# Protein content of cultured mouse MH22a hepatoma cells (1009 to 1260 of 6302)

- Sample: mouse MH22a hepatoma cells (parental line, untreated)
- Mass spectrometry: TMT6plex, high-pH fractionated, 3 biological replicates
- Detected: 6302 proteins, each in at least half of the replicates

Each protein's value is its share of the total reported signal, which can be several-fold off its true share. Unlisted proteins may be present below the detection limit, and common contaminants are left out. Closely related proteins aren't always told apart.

| Symbol | Amount (ppm) |
| --- | --- |
| Ckap2 | 270 |
| Myo1e | 270 |
| Iars2 | 270 |
| Sfxn1 | 270 |
| Bysl | 270 |
| Cdk5rap2 | 270 |
| Api5 | 270 |
| Pdlim1 | 270 |
| Fkbp5 | 270 |
| H2ax | 270 |
| Ncapd3 | 270 |
| Rcl1 | 270 |
| Gatad2a | 270 |
| Dut | 270 |
| Anxa1 | 270 |
| Riox2 | 270 |
| Dkc1 | 270 |
| Rigi | 270 |
| Erh | 270 |
| Ppp1r18 | 270 |
| Fen1 | 270 |
| Plcd3 | 270 |
| Copg2 | 270 |
| Casp3 | 270 |
| Wapl | 270 |
| Srrm1 | 270 |
| Incenp | 270 |
| Acadvl | 270 |
| Gcn1 | 270 |
| Cyb5r3 | 270 |
| Cc2d1b | 270 |
| Tgm2 | 260 |
| Bin2 | 260 |
| Arid4b | 260 |
| Cpsf3 | 260 |
| Cdc27 | 260 |
| Fus | 260 |
| Tsr1 | 260 |
| Ago2 | 260 |
| Farp1 | 260 |
| Eppk1 | 260 |
| Nob1 | 260 |
| Esd | 260 |
| Ncoa5 | 260 |
| Ap1g1 | 260 |
| Rab3gap2 | 260 |
| Dis3 | 260 |
| Nol10 | 260 |
| Prkcsh | 260 |
| A0A140T8M7 | 260 |
| Wdr43 | 260 |
| Smc6 | 260 |
| Asph | 260 |
| Snx18 | 260 |
| Tbk1 | 260 |
| Elob | 260 |
| Eif5a | 260 |
| Sf1 | 260 |
| Bltp3b | 260 |
| Dcaf13 | 260 |
| Ccdc93 | 260 |
| Anp32b | 260 |
| Sf3a3 | 260 |
| Nlrp4c | 260 |
| Prpf31 | 260 |
| Ppia | 260 |
| Ctage5 | 260 |
| Smarcc2 | 260 |
| Rtf1 | 260 |
| Etfdh | 250 |
| Rb1cc1 | 250 |
| Tagln | 250 |
| Ints1 | 250 |
| Prim1 | 250 |
| Gtf3c1 | 250 |
| Pdha1 | 250 |
| Rps5 | 250 |
| Relch | 250 |
| Tbc1d9b | 250 |
| Apaf1 | 250 |
| Paics | 250 |
| Rpl14 | 250 |
| Sacm1l | 250 |
| Rab7a | 250 |
| Spen | 250 |
| Stub1 | 250 |
| Srp68 | 250 |
| Ltn1 | 250 |
| Arpc4 | 250 |
| Rpl4 | 250 |
| Hmgb1 | 250 |
| Vwa5a | 250 |
| Map3k4 | 250 |
| Safb2 | 250 |
| Plin2 | 250 |
| Prkar2a | 250 |
| Ddx6 | 250 |
| Rbm39 | 250 |
| Spata5 | 250 |
| Dtymk | 250 |
| Cpne1 | 250 |
| Plcg1 | 250 |
| Wdr75 | 250 |
| Optn | 250 |
| Lactb | 250 |
| Ndufa2 | 250 |
| Taf15 | 250 |
| Dnajc9 | 250 |
| Aup1 | 250 |
| Tax1bp1 | 250 |
| Pask | 250 |
| Psmb1 | 250 |
| Inpp5f | 250 |
| Aldh4a1 | 250 |
| Clic1 | 250 |
| Cul4a | 250 |
| Swap70 | 250 |
| Tecr | 250 |
| Dhrs7b | 250 |
| Mfap1 | 250 |
| Camsap1 | 250 |
| Eef1e1 | 240 |
| Stat6 | 240 |
| Rnh1 | 240 |
| Mtco2 | 240 |
| Cep131 | 240 |
| Acat1 | 240 |
| Psmb6 | 240 |
| Synrg | 240 |
| Setdb1 | 240 |
| Atm | 240 |
| Rpl24 | 240 |
| Sucla2 | 240 |
| Sod2 | 240 |
| Noc3l | 240 |
| Orc1 | 240 |
| Hnrnpr | 240 |
| Srsf7 | 240 |
| Aim1 | 240 |
| Cit | 240 |
| Napg | 240 |
| Noc2l | 240 |
| Man2a1 | 240 |
| Rpl11 | 240 |
| Gss | 240 |
| Upf2 | 240 |
| Ezh2 | 240 |
| Rpl9 | 240 |
| Mtpn | 240 |
| Srsf5 | 240 |
| Ehd1 | 240 |
| Gab1 | 240 |
| Eif2b3 | 240 |
| Hpcal1 | 240 |
| Sept2 | 240 |
| Sgpl1 | 240 |
| Nudt5 | 240 |
| 8030474K03Rik | 240 |
| Pitpna | 240 |
| Atrx | 240 |
| Elp2 | 240 |
| Fkbp15 | 240 |
| Cep55 | 240 |
| Sub1 | 240 |
| Hspb1 | 240 |
| Ufl1 | 240 |
| Fxr2 | 240 |
| Ireb2 | 240 |
| Kpna2 | 240 |
| Nxf1 | 240 |
| Lgals1 | 240 |
| Nkrf | 240 |
| Rtraf | 240 |
| Naa25 | 240 |
| Kmt2a | 240 |
| Mphosph10 | 240 |
| Ubr1 | 240 |
| Ddx56 | 240 |
| Macroh2a1 | 240 |
| Ano6 | 240 |
| Sncg | 240 |
| Gnl1 | 240 |
| Llgl1 | 240 |
| Cmtr1 | 240 |
| Pex1 | 240 |
| Nudcd1 | 240 |
| Urb1 | 240 |
| Nans | 240 |
| Dmxl1 | 240 |
| Nup160 | 240 |
| Acp1 | 230 |
| Itgb4 | 230 |
| Nol6 | 230 |
| Ckb | 230 |
| Cfdp1 | 230 |
| Gnpda1 | 230 |
| Tmf1 | 230 |
| Iws1 | 230 |
| Tomm34 | 230 |
| Srsf10 | 230 |
| Pebp1 | 230 |
| Kif21a | 230 |
| Ash2l | 230 |
| Dhx8 | 230 |
| Dennd4c | 230 |
| Tbce | 230 |
| Xrcc6 | 230 |
| Psme2 | 230 |
| Tfam | 230 |
| Tasor | 230 |
| Pno1 | 230 |
| Agps | 230 |
| Elac2 | 230 |
| Xpo7 | 230 |
| Sec24d | 230 |
| Prim2 | 230 |
| Fmr1 | 230 |
| Shq1 | 230 |
| Ranbp3 | 230 |
| Svil | 230 |
| Uba6 | 230 |
| Stk10 | 230 |
| Larp4 | 230 |
| Nae1 | 230 |
| Snx5 | 230 |
| Rrp1b | 230 |
| Psmb5 | 230 |
| Polr1b | 230 |
| Kif2a | 230 |
| Erlin2 | 230 |
| Yme1l1 | 230 |
| Racgap1 | 230 |
| Ctsd | 230 |
| Anp32a | 230 |
| Mre11 | 230 |
| Tkfc | 230 |
| Rps21 | 230 |
| Dnajc10 | 230 |
| Cdkn2aip | 230 |
| Pepd | 230 |
| Stim1 | 230 |
| Utp18 | 230 |
| Bsg | 230 |
| Pakap | 230 |
| Dpp7 | 230 |
| Dcaf8 | 220 |
| Cstf1 | 220 |
| Edc4 | 220 |
| Wdr81 | 220 |
| Acsl5 | 220 |
| Bag5 | 220 |
| Eed | 220 |